# ZNRD2 – Protein ZNRD2 in Homo sapiens (entries 1 to 283 of 566)

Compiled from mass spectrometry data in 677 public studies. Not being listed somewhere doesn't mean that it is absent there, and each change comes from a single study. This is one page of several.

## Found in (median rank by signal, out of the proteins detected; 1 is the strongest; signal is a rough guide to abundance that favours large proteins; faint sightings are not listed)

- VL-17A cells: no. 330 of 6100 (1 study)
- CD8+ CAR-T cells: no. 540 of 6400 (1 study)
- OPM-2 cells: no. 750 of 8100 (1 study)
- LP-1 cells: no. 790 of 8100 (1 study)
- NLF cells: no. 530 of 3600 (1 study)
- HCT-15 cells: no. 680 of 5900 (2 studies, 140 to 1200)
- QBI-293 cells: no. 770 of 7000 (1 study)
- NBL-S cells: no. 600 of 3900 (1 study)
- NCI-H929 cells: no. 900 of 8500 (1 study)
- IMR-90 cells: no. 890 of 7500 (1 study)
- H460 cells: no. 850 of 6500 (1 study)
- NIH:OVCAR-3 cells: no. 750 of 4900 (1 study)
- lymphoma cell lines: no. 1000 of 9100 (1 study)
- PANC-1 and stellate cell co-culture: no. 550 of 2200 (1 study)
- EGI-1 cells: no. 940 of 5800 (1 study)
- SK-BR-3 cells: no. 880 of 4500 (2 studies, 540 to 1200)
- melanoma cells: no. 1200 of 7400 (1 study)
- JJN-3 cells: no. 1300 of 8400 (1 study)
- MD55A3 cells: no. 1200 of 7700 (1 study)
- Flp-In 293 cells: no. 1200 of 7700 (1 study)
- HSC-6 cells: no. 830 of 3200 (1 study)
- JHOC-5 cells: no. 1100 of 5100 (1 study)
- ES-2 cells: no. 1000 of 4800 (1 study)
- A375R cells: no. 1100 of 5600 (1 study)
- exocrine pancreas: no. 1200 of 5800 (2 studies, 620 to 1700)
- HEK293T cells (Homo sapiens with Human immunodeficiency virus 1): no. 450 of 880 (1 study)
- Huh7 xenograft tumor (Homo sapiens with Mus musculus): no. 1000 of 4400 (1 study)
- endothelial colony forming cells: no. 1400 of 8300 (1 study)
- jejunal enteroids: no. 1300 of 6700 (1 study)
- pluripotent stem cells: no. 1200 of 5600 (1 study)
- epithelial cells: no. 830 of 2900 (1 study)
- MM.1S cells: no. 1200 of 5900 (7 studies, 440 to 2700)
- OMM2.5 cells: no. 910 of 3400 (1 study)
- A549-ACE2 cells (Homo sapiens with Severe acute respiratory syndrome-related coronavirus): no. 1200 of 5700 (1 study)
- OVCAR-3 cells: no. 1400 of 7300 (3 studies, 760 to 3900)
- Panc-1 cells: no. 1200 of 5600 (8 studies, middle half 930 to 1800)
- SK-MEL-147 cells: no. 1400 of 8000 (1 study)
- PC-3 cells: no. 1300 of 6600 (8 studies, middle half 1200 to 2000)
- lung adenocarcinoma cells: no. 1400 of 7100 (2 studies, 1100 to 1600)
- SK-OV-3 cells: no. 1100 of 3900 (3 studies, 600 to 2100)
- SCaBER cells: no. 1300 of 5400 (1 study)
- HEK293A cells: no. 1200 of 4400 (1 study)
- sperm: no. 1200 of 4500 (6 studies, 420 to 2900)
- RKO cells: no. 1300 of 5200 (7 studies, 1000 to 3300)
- A549-ACE2 cells (Homo sapiens with Severe acute respiratory syndrome coronavirus 2): no. 1300 of 5400 (2 studies, 1200 to 1500)
- A549-ACE2 cells: no. 1300 of 5400 (2 studies, 1200 to 1500)
- NCI-H1975 cells: no. 1600 of 7900 (1 study)
- SK-MEL-2 cells: no. 1500 of 6600 (1 study)
- NCI-H23 cells: no. 1400 of 6100 (2 studies, 890 to 2000)
- HUVEC-CS cells: no. 1400 of 5900 (1 study)
- kidney endothelial cells: no. 1700 of 8500 (1 study)
- THP-1 macrophages: no. 1400 of 5500 (4 studies, 520 to 3300)
- brain endothelial cells: no. 1700 of 8500 (1 study)
- HT-29 cells: no. 1700 of 8300 (4 studies, 1200 to 2900)
- H441 cells: no. 1700 of 7700 (2 studies, 590 to 2800)
- H1299 cells: no. 1500 of 5900 (2 studies, 1000 to 1900)
- OVSAHO cells: no. 1400 of 5000 (1 study)
- LN-18 cells: no. 920 of 2300 (1 study)
- medulloblastoma tumor: no. 1800 of 8300 (1 study)
- HPAF-II cells: no. 1000 of 2700 (3 studies, 670 to 2200)
- SD-1 cells: no. 1500 of 5700 (1 study)
- HEK293 Flp-In cells: no. 1800 of 8400 (1 study)
- IGROV1 cells: no. 1400 of 5200 (1 study)
- CaOV3 cells: no. 1400 of 5000 (1 study)
- blastocyst: no. 1500 of 5800 (1 study)
- EA.hy926 cells: no. 1800 of 7900 (2 studies, 1600 to 2100)
- U-87 MG cells: no. 1800 of 7400 (3 studies, 1800 to 2200)
- SUM159PT cells: no. 1500 of 5500 (3 studies, 1200 to 3500)
- PLB-985 cells: no. 1600 of 5900 (1 study)
- BT-474 cells: no. 1900 of 8000 (2 studies, 1400 to 2300)
- cardiac endothelial cells: no. 1900 of 8400 (1 study)
- EBC-1 cells: no. 1500 of 5000 (2 studies, 1200 to 1700)
- jejunal mucosa: no. 1700 of 6400 (1 study)
- lung endothelial cells: no. 2000 of 8500 (1 study)
- Mono-Mac-6 cells: no. 1600 of 6000 (1 study)
- HaCaT cells (Homo sapiens with Human alphaherpesvirus 1): no. 1700 of 6600 (1 study)
- Hs 766T cells: no. 1100 of 2700 (1 study)
- iPSC-derived cardiomyocyte differentiation culture: no. 1400 of 4400 (1 study)
- KURAMOCHI cells: no. 1500 of 5100 (1 study)
- aortic endothelial cells: no. 2000 of 8600 (1 study)
- LPS141 cells: no. 1800 of 6600 (1 study)
- prostate cancer cells: no. 1800 of 7100 (3 studies, 900 to 4300)
- LM3 cells: no. 1600 of 5300 (1 study)
- cholangiocytes: no. 1900 of 7500 (1 study)
- liver endothelial cells: no. 2100 of 8400 (1 study)
- K562 cells: no. 1700 of 5900 (14 studies, middle half 1300 to 2500)
- MDA-MB-468 cells: no. 1900 of 6700 (3 studies, 770 to 4600)
- HL-60 cells: no. 1700 of 5400 (5 studies, 900 to 2900)
- A375 cells: no. 1800 of 6100 (11 studies, middle half 1400 to 2100)
- HPDE cells: no. 1200 of 2500 (1 study)
- OECM-1 cells: no. 1900 of 6700 (1 study)
- cultured cancer cells: no. 2100 of 8300 (1 study)
- H1975 cells: no. 1300 of 3000 (1 study)
- T47D cells: no. 1600 of 4700 (4 studies, 690 to 3500)
- BLM cells: no. 2000 of 7700 (1 study)
- Panc 10.05 cells: no. 1700 of 5500 (1 study)
- blood outgrowth endothelial cells: no. 2100 of 8300 (1 study)
- AsPC-1 cells: no. 1700 of 5300 (2 studies, 1600 to 1900)
- HMEC-1 cells: no. 1400 of 3300 (1 study)
- KG-1a cells: no. 1800 of 6000 (1 study)
- HaCaT cells: no. 1500 of 3900 (7 studies, 730 to 2600)
- MDA-MB-436 cells: no. 970 of 1600 (1 study)
- HAP1 cells: no. 2000 of 7000 (11 studies, middle half 1600 to 3600)
- CD8+ T cells: no. 1300 of 2900 (1 study)
- HEK293T cells: no. 1800 of 5700 (35 studies, middle half 1400 to 2300)
- HEK293 cells: no. 2000 of 6400 (37 studies, middle half 1400 to 2500)
- SKM-1 cells: no. 1900 of 6000 (1 study)
- MCF-7 cells: no. 1800 of 5200 (24 studies, middle half 1400 to 2200)
- Jurkat cells: no. 2000 of 6500 (15 studies, middle half 1600 to 2400)
- SUIT-2 cells: no. 1200 of 2300 (2 studies, 1000 to 1400)
- Ewing sarcoma cells: no. 2200 of 7300 (1 study)
- MelJuSo cells: no. 1800 of 5000 (2 studies, 1400 to 2200)
- colon organoids: no. 2200 of 7500 (1 study)
- OCI-AML5 cells: no. 2000 of 5900 (1 study)
- HCT116 cells: no. 1900 of 5400 (29 studies, middle half 1400 to 2500)
- SUP-T1 cells: no. 1300 of 2700 (2 studies, 870 to 1800)
- pancreatic tumor: no. 2400 of 8200 (2 studies, 350 to 4400)
- ACH-3P cells: no. 1300 of 2600 (1 study)
- Caki-1 cells: no. 1500 of 3400 (1 study)
- SK-N-BE(2) cells: no. 2100 of 6600 (2 studies, 1400 to 2900)
- dermal fibroblasts: no. 2000 of 5800 (3 studies, 820 to 4200)
- A431/CCKBR cells: no. 1600 of 3500 (1 study)
- Ramos cells: no. 2000 of 5500 (4 studies, 1600 to 3700)
- RPMI-8226 cells: no. 1900 of 4900 (3 studies, 570 to 2400)
- epidermis of skin equivalent: no. 1600 of 3700 (1 study)
- MM6 cells: no. 2100 of 5900 (1 study)
- gastric cancer cell lines: no. 2300 of 7500 (1 study)
- WM-266-4 cells: no. 1300 of 2500 (1 study)
- HUVEC: no. 2400 of 7500 (4 studies, 1800 to 2500)
- BT40 cells: no. 1900 of 4600 (1 study)
- naive pluripotent stem cells: no. 1800 of 4300 (1 study)
- MEG-01 cells: no. 2400 of 7300 (2 studies, 720 to 4000)
- HMC3 cells: no. 2500 of 8100 (2 studies, 2400 to 2600)
- A2780 cells: no. 2400 of 7300 (3 studies, 1500 to 2600)
- SW480 cells: no. 2200 of 6500 (7 studies, 1400 to 3400)
- NCI-H660 cells: no. 2700 of 9500 (1 study)
- AC16 cells: no. 2300 of 6500 (2 studies, 2000 to 2500)
- ABC-1 cells: no. 1600 of 3300 (1 study)
- SU-DIPGXIII cells: no. 1400 of 2600 (1 study)
- 22Rv1 cells: no. 2000 of 5100 (6 studies, 1200 to 3200)
- OE33 cells: no. 1900 of 4600 (2 studies, 1800 to 2000)
- lymphoblastoid cells: no. 1500 of 2700 (1 study)
- WPMY-1 cells: no. 1600 of 3100 (1 study)
- Huh7 cells: no. 2400 of 7400 (9 studies, middle half 2000 to 3500)
- trophoblast stem cells: no. 2000 of 5200 (2 studies, 2000 to 2100)
- HD-MB03 cells: no. 1900 of 4300 (2 studies, 1400 to 2300)
- CFPAC-1 cells: no. 1300 of 2200 (2 studies, 1300 to 1400)
- breast tumor: no. 1800 of 4000 (2 studies, 1600 to 2000)
- HEL92.1.7 cells: no. 2200 of 5800 (1 study)
- UT-7 cells: no. 2200 of 5900 (1 study)
- hTERT RPE-1 cells: no. 2400 of 7100 (3 studies, 1900 to 4500)
- PL-21 cells: no. 2200 of 5700 (1 study)
- N/TERT keratinocytes: no. 2000 of 4700 (1 study)
- colorectal tumor: no. 2900 of 10000 (1 study)
- LNCaP cells: no. 2300 of 6300 (5 studies, 1300 to 3800)
- bronchial epithelial cells: no. 2200 of 5500 (1 study)
- SIG-M5 cells: no. 2200 of 5800 (1 study)
- RC-K8 cells: no. 2600 of 7800 (1 study)
- PL45 cells: no. 1500 of 2500 (1 study)
- HBEC3-KT cells: no. 2000 of 4600 (1 study)
- keratinocytes: no. 1900 of 4100 (4 studies, 1700 to 1900)
- SH-SY5Y cells: no. 2500 of 7300 (12 studies, middle half 2200 to 3000)
- BxPC-3 cells: no. 1400 of 2400 (1 study)
- retinal pigment epithelium: no. 2500 of 7100 (1 study)
- Calu-3 cells: no. 2600 of 7400 (2 studies, 1400 to 3700)
- MDA-MB-231 cells: no. 2000 of 4500 (22 studies, middle half 1600 to 2600)
- BJ-5ta cells: no. 2400 of 6400 (1 study)
- T2 cells: no. 2000 of 4700 (1 study)
- ECRF24 cells: no. 1700 of 3300 (1 study)
- MIA PaCa-2 cells: no. 2100 of 5200 (8 studies, middle half 2000 to 2900)
- SW1990 cells: no. 2500 of 7000 (1 study)
- bronchial epithelial cells (Homo sapiens with Severe acute respiratory syndrome-related coronavirus): no. 2200 of 5400 (1 study)
- MCF10A cells: no. 2500 of 6800 (4 studies, 1900 to 4100)
- BeWo b30 cells: no. 1900 of 4000 (1 study)
- P12-ICHIKAWA cells: no. 1700 of 3300 (1 study)
- mesenchymal stem cells: no. 2500 of 6900 (2 studies, 1700 to 3300)
- bronchial epithelial cells (Homo sapiens with Severe acute respiratory syndrome coronavirus 2): no. 2200 of 5400 (1 study)
- H226 cells: no. 1700 of 3100 (1 study)
- DU145 cells: no. 2400 of 6200 (2 studies, 1900 to 2900)
- LS1034 cells: no. 2700 of 7900 (1 study)
- SCC-25 cells: no. 1800 of 3300 (1 study)
- HEK293T cells (Homo sapiens with Severe acute respiratory syndrome coronavirus 2): no. 2200 of 5200 (1 study)
- SET-2 cells: no. 2400 of 5900 (1 study)
- 1321N1 cells: no. 3200 of 11000 (1 study)
- skin fibroblasts: no. 2100 of 4500 (5 studies, 1700 to 3900)
- LS174T cells: no. 1800 of 3500 (1 study)
- jejunal enterocytes: no. 2400 of 6200 (1 study)
- BEAS-2B cells: no. 2200 of 5100 (2 studies, 1000 to 3500)
- AGS cells: no. 2300 of 5300 (3 studies, 2000 to 2500)
- A431 cells: no. 2500 of 6200 (4 studies, 1400 to 2800)
- AC16 cells (Homo sapiens with Severe acute respiratory syndrome coronavirus 2): no. 2100 of 4400 (1 study)
- lentoid bodies: no. 2900 of 8700 (1 study)
- trigeminal ganglion: no. 1500 of 2300 (1 study)
- OCI-Ly1 cells: no. 2800 of 7900 (1 study)
- meibomian gland carcinoma cells: no. 1900 of 3800 (1 study)
- UM-UC-3 cells: no. 2300 of 5200 (1 study)
- bone marrow mesenchymal progenitor cells: no. 1900 of 3500 (1 study)
- Calu-3 cells (Homo sapiens with Severe acute respiratory syndrome coronavirus 2): no. 2700 of 7500 (2 studies, 1700 to 3800)
- U2OS cells: no. 2600 of 6500 (12 studies, middle half 2000 to 2800)
- induced pluripotent stem cells: no. 2800 of 7900 (8 studies, middle half 2600 to 3700)
- SK-MEL-28 cells: no. 3300 of 11000 (1 study)
- SK-N-SH cells (Homo sapiens with Severe acute respiratory syndrome coronavirus 2): no. 2200 of 4600 (1 study)
- NCI-H1650 cells: no. 1800 of 3300 (1 study)
- pancreatic cancer cells: no. 2500 of 6300 (1 study)
- KG-1 cells: no. 2500 of 6000 (1 study)
- Kasumi-1 cells: no. 2100 of 4200 (3 studies, 1900 to 2300)
- LS180 cells: no. 3400 of 11000 (1 study)
- fibroblasts: no. 2500 of 6000 (4 studies, 1600 to 4400)
- articular chondrocytes: no. 2800 of 7200 (1 study)
- AMO-1 cells: no. 2000 of 3900 (2 studies, 1700 to 2400)
- OVCAR-8 cells: no. 2600 of 6300 (2 studies, 2400 to 2800)
- patient-derived tumoroids: no. 2700 of 6600 (1 study)
- RS4;11 cells: no. 2500 of 5800 (1 study)
- pancreas: no. 2400 of 5500 (2 studies, 780 to 4100)
- NB4 cells: no. 2500 of 6000 (1 study)
- HFFF2 cells (Homo sapiens with Human betaherpesvirus 5): no. 2700 of 6800 (1 study)
- MOLM-13 cells: no. 2700 of 6600 (2 studies, 2300 to 3100)
- SK-N-SH cells (Homo sapiens with West Nile virus): no. 1900 of 3200 (1 study)
- lung: no. 2800 of 7300 (4 studies, 1800 to 4700)
- SK-N-SH cells (Homo sapiens with Japanese encephalitis virus): no. 1900 of 3200 (1 study)
- A549-hACE2 cells: no. 2700 of 6700 (1 study)
- A549-hACE2 cells (Homo sapiens with Severe acute respiratory syndrome coronavirus 2): no. 2800 of 6700 (1 study)
- RPE1 cells: no. 2100 of 3800 (2 studies, 2000 to 2200)
- CCRF-CEM cells: no. 2100 of 3600 (1 study)
- H4 neuroglioma cells: no. 2000 of 3500 (1 study)
- MV4-11 cells: no. 2700 of 6300 (6 studies, 1600 to 3900)
- DLD-1 cells: no. 2200 of 4200 (6 studies, 1800 to 3000)
- U1 cells (Homo sapiens with Human immunodeficiency virus 1): no. 2800 of 6400 (1 study)
- Expi293F cells: no. 2000 of 3400 (1 study)
- KARPAS-45 cells: no. 2000 of 3400 (1 study)
- SNU-C5 cells (Homo sapiens with Escherichia coli): no. 3300 of 9100 (1 study)
- iPSC-derived cardiomyocytes: no. 3700 of 11000 (1 study)
- cultured adipocytes: no. 2700 of 6000 (1 study)
- pancreatic islets: no. 2600 of 5200 (2 studies, 2200 to 2900)
- HFF-1 cells: no. 2800 of 6500 (2 studies, 2000 to 3700)
- T-ALL cells: no. 3100 of 7500 (1 study)
- THP-1 cells: no. 2700 of 5900 (8 studies, middle half 2300 to 3500)
- Capan-2 cells: no. 2500 of 4900 (1 study)
- EOL-1 cells: no. 2700 of 5900 (1 study)
- U937 cells: no. 2600 of 5400 (6 studies, 1700 to 3100)
- fibroblasts (Homo sapiens with human cytomegalovirus): no. 2900 of 6600 (1 study)
- A549 cells (Homo sapiens with Influenza A virus): no. 3300 of 8600 (3 studies, 2300 to 5000)
- JeKo-1 cells: no. 2600 of 5500 (1 study)
- telencephalic organoids: no. 2700 of 5900 (1 study)
- NCI-H2030 cells: no. 2800 of 6200 (1 study)
- SK-N-BE(2)-C cells: no. 2500 of 4700 (1 study)
- choroid plexus organoids: no. 2800 of 6300 (1 study)
- ACHN cells: no. 2100 of 3400 (1 study)
- GAMG cells: no. 3000 of 7000 (2 studies, 2200 to 3800)
- white matter: no. 2200 of 3600 (1 study)
- medulloblastoma: no. 3200 of 7700 (2 studies, 1700 to 4600)
- Caki-2 cells: no. 2100 of 3300 (1 study)
- SNU-C5 cells: no. 3200 of 8000 (1 study)
- brain microvascular endothelial cells: no. 2900 of 6500 (2 studies, 2500 to 3300)
- iPSC-derived neurons: no. 2700 of 5600 (2 studies, 1600 to 3800)
- HMy2.C1R cells: no. 3200 of 7700 (1 study)
- SW620 cells: no. 2600 of 5000 (4 studies, 1300 to 3900)
- SW48 cells: no. 2100 of 3400 (1 study)
- HFFF-TERT fibroblasts (Homo sapiens with Human betaherpesvirus 5): no. 3000 of 7000 (2 studies, 2600 to 3500)
- ME-1 cells: no. 2800 of 5800 (1 study)
- adipose-derived stem cells: no. 2000 of 3100 (1 study)
- H1792 cells: no. 2000 of 2900 (1 study)
- leukemic stem/progenitor cells: no. 3200 of 7800 (1 study)
- T24 cells: no. 3200 of 7700 (2 studies, 2800 to 3700)
- transplanted colon organoids: no. 3000 of 6700 (1 study)
- KYSE-270 cells: no. 3400 of 8300 (1 study)
- A549 cells (Homo sapiens with Influenza B virus): no. 2700 of 5300 (1 study)
- U251 cells: no. 3000 of 6600 (2 studies, 2100 to 4000)
- HEL cells: no. 2800 of 5500 (1 study)
- A549 cells: no. 3100 of 6900 (20 studies, middle half 2100 to 3700)
- umbilical vein endothelial cells: no. 2900 of 5900 (3 studies, 2500 to 3600)
- PEER cells: no. 2200 of 3400 (1 study)
- luminal progenitor cells: no. 2900 of 5800 (1 study)
- OCI-AML2 cells: no. 2900 of 6100 (1 study)
- bone marrow mesenchymal stromal cells: no. 2600 of 4800 (2 studies, 2000 to 3300)
- iPSC-derived astrocytes (Homo sapiens with JC polyomavirus): no. 3300 of 7600 (1 study)
- SK-N-SH cells: no. 2200 of 3300 (1 study)
- H4 cells: no. 2800 of 5100 (1 study)
- coronary artery endothelial cells: no. 2700 of 4800 (2 studies, 2500 to 2800)
- MCF7 and T47D cells: no. 3300 of 7400 (1 study)
- HepG2 cells: no. 3100 of 6400 (14 studies, middle half 2200 to 3600)
- HPB-ALL cells: no. 2200 of 3200 (1 study)
- germinal vesicle oocytes: no. 3000 of 6000 (1 study)